Proteome of human blood plasma before a single psilocybin dose

Blood plasma was collected from adult volunteers just before they took a single dose of psilocybin. Psilocybin is a serotonergic psychedelic that the body converts to psilocin, an agonist of serotonin 5-HT2A receptors. The wider study proposes that psilocybin also dampens signalling by CGRP, a neuropeptide released by sensory neurons that may suppress antitumour immunity in head and neck cancer.

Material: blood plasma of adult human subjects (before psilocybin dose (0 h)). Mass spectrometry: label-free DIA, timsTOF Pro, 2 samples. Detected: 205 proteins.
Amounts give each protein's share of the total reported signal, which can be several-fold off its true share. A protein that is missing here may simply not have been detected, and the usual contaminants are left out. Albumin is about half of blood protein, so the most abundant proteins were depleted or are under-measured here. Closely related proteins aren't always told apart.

Albumin (ALB) [P02768]: 12%; Immunoglobulin heavy constant gamma 1 (IGHG1) [P01857]: 7.9%; Haptoglobin (HP) [P00738]: 5.7%; Apolipoprotein A-I (APOA1) [P02647]: 4.9%; Immunoglobulin kappa constant (IGKC) [P01834]: 3.6%; Serotransferrin (TF) [P02787]: 3.5%; Alpha-1-antitrypsin (SERPINA1) [P01009]: 3.1%; Fibrinogen beta chain (FGB) [P02675]: 2.4%; Immunoglobulin lambda-like polypeptide 5 (IGLL5) [B9A064]: 2.4%; Fibrinogen gamma chain (FGG) [P02679]: 2.4%; Fibrinogen alpha chain (FGA) [P02671]: 2.3%; Alpha-1-acid glycoprotein 1 (ORM1) [P02763]: 2.2%; Alpha-2-macroglobulin (A2M) [P01023]: 2%; Immunoglobulin heavy constant alpha 1 (IGHA1) [P01876]: 1.8%; Hemopexin (HPX) [P02790]: 1.8%; Immunoglobulin heavy constant gamma 2 (IGHG2) [P01859]: 1.5%; Immunoglobulin lambda constant 2 (IGLC2/IGLC3) [P0DOY2]: 1.5%; Complement C3 (C3) [P01024]: 1.1%; Transthyretin (TTR) [P02766]: 1.1%; Apolipoprotein C-III (APOC3) [P02656]: 1%; Alpha-2-HS-glycoprotein (AHSG) [P02765]: 0.98%.
Immunoglobulin kappa variable 2-29 (IGKV2-29) [A2NJV5]: 0.77%; Alpha-1-acid glycoprotein 2 (ORM2) [P19652]: 0.75%; Complement C4-B (C4B) [P0C0L5]: 0.69%; Immunoglobulin heavy constant mu (IGHM) [P01871]: 0.67%; Plasma protease C1 inhibitor (SERPING1) [P05155]: 0.65%; Vitamin D-binding protein (GC) [P02774]: 0.61%; Alpha-1-antichymotrypsin (SERPINA3) [P01011]: 0.59%; Antithrombin-III (SERPINC1) [P01008]: 0.56%; Ceruloplasmin (CP) [P00450]: 0.54%; Inter-alpha-trypsin inhibitor heavy chain H2 (ITIH2) [P19823]: 0.51%; Immunoglobulin heavy constant gamma 4 (IGHG4) [P01861]: 0.47%; Apolipoprotein A-IV (APOA4) [P06727]: 0.47%; Vitronectin (VTN) [P04004]: 0.44%; Apolipoprotein B-100 (APOB) [P04114]: 0.43%; Apolipoprotein D (APOD) [P05090]: 0.43%; Immunoglobulin heavy constant gamma 3 (IGHG3) [P01860]: 0.42%; Alpha-1B-glycoprotein (A1BG) [P04217]: 0.42%; Immunoglobulin kappa variable 3D-11 (IGKV3D-11/IGKV3-11) [A0A0A0MRZ8]: 0.42%; Kininogen-1 (KNG1) [P01042]: 0.42%; Retinol-binding protein 4 (RBP4) [P02753]: 0.4%; Immunoglobulin kappa variable 3-20 (IGKV3-20) [P01619]: 0.39%.
Beta-2-glycoprotein 1 (APOH) [P02749]: 0.37%; Immunoglobulin heavy variable 3-72 (IGHV3-72) [A0A0B4J1Y9]: 0.36%; Inter-alpha-trypsin inhibitor heavy chain H4 (ITIH4) [Q14624]: 0.35%; Inter-alpha-trypsin inhibitor heavy chain H1 (ITIH1) [P19827]: 0.34%; Prothrombin (F2) [P00734]: 0.29%; Fibronectin (FN1) [P02751]: 0.29%; Clusterin (CLU) [P10909]: 0.28%; Plasminogen (PLG) [P00747]: 0.28%; Complement factor B (CFB) [P00751]: 0.27%; Lysozyme C (LYZ) [P61626]: 0.26%, detected in 1 of 2; Heparin cofactor 2 (SERPIND1) [P05546]: 0.23%; Angiotensinogen (AGT) [P01019]: 0.23%; Complement factor H (CFH) [P08603]: 0.22%; Serum amyloid A-4 protein (SAA4) [P35542]: 0.22%; Immunoglobulin heavy variable 3-7 (IGHV3-7) [P01780]: 0.22%; Apolipoprotein A-II (APOA2) [P02652]: 0.22%; Apolipoprotein E (APOE) [P02649]: 0.21%; Serum amyloid P-component (APCS) [P02743]: 0.21%; Zinc-alpha-2-glycoprotein (AZGP1) [P25311]: 0.21%; Immunoglobulin lambda variable 3-21 (IGLV3-21) [P80748]: 0.2%; Protein AMBP (AMBP) [P02760]: 0.2%.
Complement C1q subcomponent subunit C (C1QC) [P02747]: 0.2%; Serum paraoxonase/arylesterase 1 (PON1) [P27169]: 0.19%; Nuclear pore membrane glycoprotein 210-like (NUP210L) [Q5VU65]: 0.19%; Immunoglobulin lambda variable 1-47 (IGLV1-47) [P01700]: 0.17%; Gelsolin (GSN) [P06396]: 0.17%; C4b-binding protein alpha chain (C4BPA) [P04003]: 0.16%; Apolipoprotein C-I (APOC1) [P02654]: 0.16%; Histidine-rich glycoprotein (HRG) [P04196]: 0.16%; Complement component C9 (C9) [P02748]: 0.16%; Afamin (AFM) [P43652]: 0.16%; Haptoglobin-related protein (HPR) [P00739]: 0.16%; Alpha-2-antiplasmin (SERPINF2) [P08697]: 0.14%; Immunoglobulin kappa variable 4-1 (IGKV4-1) [P06312]: 0.13%; Corticosteroid-binding globulin (SERPINA6) [P08185]: 0.13%; Apolipoprotein F (APOF) [Q13790]: 0.13%; Immunoglobulin heavy variable 4-34 (IGHV4-34) [P06331]: 0.13%; Carbonic anhydrase 1 (CA1) [P00915]: 0.13%; Immunoglobulin heavy variable 6-1 (IGHV6-1) [A0A0B4J1U7]: 0.12%; Immunoglobulin heavy variable 3-74 (IGHV3-74) [A0A0B4J1X5]: 0.12%; Immunoglobulin kappa variable 3D-15 (IGKV3D-15) [A0A087WSY6]: 0.12%; N-acetylmuramoyl-L-alanine amidase (PGLYRP2) [Q96PD5]: 0.11%.
Complement C5 (C5) [P01031]: 0.11%; Probable non-functional immunoglobulin kappa variable 2D-24 (IGKV2D-24/IGKV2-24) [A0A075B6R9]: 0.1%; Leucine-rich alpha-2-glycoprotein (LRG1) [P02750]: 0.1%; Complement C1s subcomponent (C1S) [P09871]: 0.098%; Complement C1q subcomponent subunit B (C1QB) [P02746]: 0.097%; Immunoglobulin kappa variable 1-5 (IGKV1-5) [P01602]: 0.095%; Apolipoprotein M (APOM) [O95445]: 0.094%; Immunoglobulin J chain (JCHAIN) [P01591]: 0.093%; Immunoglobulin lambda variable 1-51 (IGLV1-51) [P01701]: 0.085%; Complement factor I (CFI) [P05156]: 0.084%; Apolipoprotein L1 (APOL1) [O14791]: 0.083%; Complement C1q subcomponent subunit A (C1QA) [P02745]: 0.081%; CD5 antigen-like (CD5L) [O43866]: 0.081%; Immunoglobulin lambda variable 8-61 (IGLV8-61) [A0A075B6I0]: 0.08%; Complement component C8 alpha chain (C8A) [P07357]: 0.079%; Immunoglobulin kappa variable 1D-13 (IGKV1D-13/IGKV1-13) [A0A0B4J2D9]: 0.079%; Immunoglobulin heavy variable 5-51 (IGHV5-51) [A0A0C4DH38]: 0.077%; Vitamin K-dependent protein S (PROS1) [P07225]: 0.076%; Complement component C8 beta chain (C8B) [P07358]: 0.074%; Immunoglobulin heavy variable 3-49 (IGHV3-49) [A0A0A0MS15]: 0.071%; Kallistatin (SERPINA4) [P29622]: 0.071%.
Complement component C7 (C7) [P10643]: 0.069%; Carboxypeptidase N subunit 2 (CPN2) [P22792]: 0.064%; Immunoglobulin lambda variable 3-10 (IGLV3-10) [A0A075B6K4]: 0.061%; Complement component C8 gamma chain (C8G) [P07360]: 0.061%; Complement C4-A (C4A) [P0C0L4]: 0.06%; Lumican (LUM) [P51884]: 0.06%; Coagulation factor XII (F12) [P00748]: 0.06%; Ficolin-3 (FCN3) [O75636]: 0.059%; Apolipoprotein C-II (APOC2) [P02655]: 0.057%; Pigment epithelium-derived factor (SERPINF1) [P36955]: 0.057%; Complement component C6 (C6) [P13671]: 0.055%; Immunoglobulin lambda variable 3-25 (IGLV3-25) [P01717]: 0.051%; Complement C2 (C2) [P06681]: 0.05%; Peroxiredoxin-2 (PRDX2) [P32119]: 0.049%; Selenoprotein P (SELENOP) [P49908]: 0.048%; Immunoglobulin heavy variable 3-64D (IGHV3-64D) [A0A0J9YX35]: 0.047%; Immunoglobulin lambda variable 1-40 (IGLV1-40) [P01703]: 0.046%; C4b-binding protein beta chain (C4BPB) [P20851]: 0.046%; Inter-alpha-trypsin inhibitor heavy chain H3 (ITIH3) [Q06033]: 0.043%; Actin, cytoplasmic 1 (ACTB/ACTG1) [P60709]: 0.042%; Thyroxine-binding globulin (SERPINA7) [P05543]: 0.04%.
Complement C1r subcomponent (C1R) [P00736]: 0.039%; Glutathione peroxidase 3 (GPX3) [P22352]: 0.035%; Plasma kallikrein (KLKB1) [P03952]: 0.034%; Complement factor H-related protein 2 (CFHR2) [P36980]: 0.034%; Carboxypeptidase B2 (CPB2) [Q96IY4]: 0.034%; Immunoglobulin kappa variable 1-27 (IGKV1-27) [A0A075B6S5]: 0.033%; Fibulin-1 (FBLN1) [P23142]: 0.031%; Immunoglobulin heavy variable 2-70D (IGHV2-70D) [A0A0C4DH43]: 0.031%, detected in 1 of 2; Immunoglobulin kappa variable 1-17 (IGKV1-17) [P01599]: 0.029%; Factor VII-activating protease (HABP2) [Q14520]: 0.029%; Cholinesterase (BCHE) [P06276]: 0.028%; Immunoglobulin heavy variable 1-69 (IGHV1-69) [P01742]: 0.028%; Coagulation factor XIII A chain (F13A1) [P00488]: 0.027%; Tetranectin (CLEC3B) [P05452]: 0.026%; Fetuin-B (FETUB) [Q9UGM5]: 0.026%; Insulin-like growth factor-binding protein complex acid labile subunit (IGFALS) [P35858]: 0.026%; Coagulation factor X (F10) [P00742]: 0.025%; Carboxypeptidase N catalytic chain (CPN1) [P15169]: 0.025%; Immunoglobulin kappa variable 1-39 (IGKV1-39/IGKV1D-39) [P01597]: 0.024%; Extracellular matrix protein 1 (ECM1) [Q16610]: 0.024%; Flavin reductase (NADPH) (BLVRB) [P30043]: 0.024%, detected in 1 of 2.
Immunoglobulin heavy variable 3-15 (IGHV3-15) [A0A0B4J1V0]: 0.023%; Immunoglobulin heavy variable 1-2 (IGHV1-2) [P23083]: 0.023%; Coagulation factor IX (F9) [P00740]: 0.021%; Hemoglobin subunit gamma-1 (HBG1) [P69891]: 0.02%, detected in 1 of 2; Platelet basic protein (PPBP) [P02775]: 0.02%; Immunoglobulin kappa variable 2-28 (IGKV2-28/IGKV2D-28) [A0A075B6P5]: 0.02%; Adiponectin (ADIPOQ) [Q15848]: 0.019%; Plasma serine protease inhibitor (SERPINA5) [P05154]: 0.019%; Phosphatidylcholine-sterol acyltransferase (LCAT) [P04180]: 0.018%; Immunoglobulin heavy variable 4-4 (IGHV4-4) [A0A075B6R2]: 0.018%; Immunoglobulin kappa variable 1-16 (IGKV1-16) [P04430]: 0.018%; Immunoglobulin heavy variable 1-18 (IGHV1-18) [A0A0C4DH31]: 0.018%; Immunoglobulin heavy variable 2-26 (IGHV2-26) [A0A0B4J1V2]: 0.017%; Phosphatidylinositol-glycan-specific phospholipase D (GPLD1) [P80108]: 0.017%; Apolipoprotein C-IV (APOC4) [P55056]: 0.017%; Phospholipid transfer protein (PLTP) [P55058]: 0.016%; Beta-Ala-His dipeptidase (CNDP1) [Q96KN2]: 0.015%; Attractin (ATRN) [O75882]: 0.015%; Biotinidase (BTD) [P43251]: 0.015%; Pregnancy zone protein (PZP) [P20742]: 0.015%, detected in 1 of 2; Catalase (CAT) [P04040]: 0.015%.
Coagulation factor V (F5) [P12259]: 0.014%; Galectin-3-binding protein (LGALS3BP) [Q08380]: 0.013%; Coagulation factor XIII B chain (F13B) [P05160]: 0.013%; Serum amyloid A-1 protein (SAA1) [P0DJI8]: 0.013%; Hepatocyte growth factor activator serine protease (HGFAC) [Q04756]: 0.013%; Mannan-binding lectin serine protease 2 (MASP2) [O00187]: 0.012%; Immunoglobulin lambda variable 3-19 (IGLV3-19) [P01714]: 0.012%; Hepatocyte growth factor-like protein (MST1) [P26927]: 0.012%; Immunoglobulin kappa variable 6-21 (IGKV6-21) [A0A0C4DH24]: 0.012%; Proteoglycan 4 (PRG4) [Q92954]: 0.012%; Carbonic anhydrase 2 (CA2) [P00918]: 0.011%, detected in 1 of 2; Complement C1r subcomponent-like protein (C1RL) [Q9NZP8]: 0.01%; Cystatin-C (CST3) [P01034]: 0.0099%; von Willebrand factor (VWF) [P04275]: 0.0096%; Mannan-binding lectin serine protease 1 (MASP1) [P48740]: 0.0094%; Glyceraldehyde-3-phosphate dehydrogenase (GAPDH) [P04406]: 0.0093%; Transforming growth factor-beta-induced protein ig-h3 (TGFBI) [Q15582]: 0.0092%; Insulin-like growth factor-binding protein 3 (IGFBP3) [P17936]: 0.0087%; Ficolin-2 (FCN2) [Q15485]: 0.0086%; Lipopolysaccharide-binding protein (LBP) [P18428]: 0.0079%; Immunoglobulin kappa variable 1D-16 (IGKV1D-16) [P01601]: 0.0073%.
L-lactate dehydrogenase B chain (LDHB) [P07195]: 0.0071%; Immunoglobulin lambda variable 2-18 (IGLV2-18) [A0A075B6J9]: 0.0069%, detected in 1 of 2; Protein Z-dependent protease inhibitor (SERPINA10) [Q9UK55]: 0.0068%; Sex hormone-binding globulin (SHBG) [P04278]: 0.0066%; Interleukin-1 receptor accessory protein (IL1RAP) [Q9NPH3]: 0.0065%; Vitamin K-dependent protein C (PROC) [P04070]: 0.0064%; Coagulation factor XI (F11) [P03951]: 0.006%; Sulfhydryl oxidase 1 (QSOX1) [O00391]: 0.0059%; EGF-containing fibulin-like extracellular matrix protein 1 (EFEMP1) [Q12805]: 0.0056%; Polyubiquitin-B (UBB/UBC/RPS27A/…) [P0CG47]: 0.0053%, detected in 1 of 2; Band 3 anion transport protein (SLC4A1) [P02730]: 0.0046%, detected in 1 of 2; Adipocyte plasma membrane-associated protein (APMAP) [Q9HDC9]: 0.0045%; IgGFc-binding protein (FCGBP) [Q9Y6R7]: 0.0043%; Thrombospondin-1 (THBS1) [P07996]: 0.0037%; Prenylcysteine oxidase 1 (PCYOX1) [Q9UHG3]: 0.0033%; Cadherin-5 (CDH5) [P33151]: 0.0027%.

Albumin, immunoglobulins, haptoglobin, apolipoprotein A-I, transferrin and alpha-1-antitrypsin lead the list, as expected for plasma. The fibrinogen chains confirm that this is plasma rather than serum. Values are shares of total protein intensity, not absolute amounts.